Vibrio parahaemolyticus secB – Protein-export protein SecB [NZ_MQUE01000018.1_prot_WP_005456911.1_15]

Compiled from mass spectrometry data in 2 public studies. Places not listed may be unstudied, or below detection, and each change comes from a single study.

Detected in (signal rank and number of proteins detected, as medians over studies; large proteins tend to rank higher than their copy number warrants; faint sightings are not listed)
- biofilm; no. 110 of 1600 (1 study)
- cultured cells; no. 220 of 2200 (1 study)

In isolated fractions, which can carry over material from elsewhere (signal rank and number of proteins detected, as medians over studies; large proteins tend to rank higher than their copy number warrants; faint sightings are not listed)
- cultured cells, culture medium; no. 170 of 790 (1 study)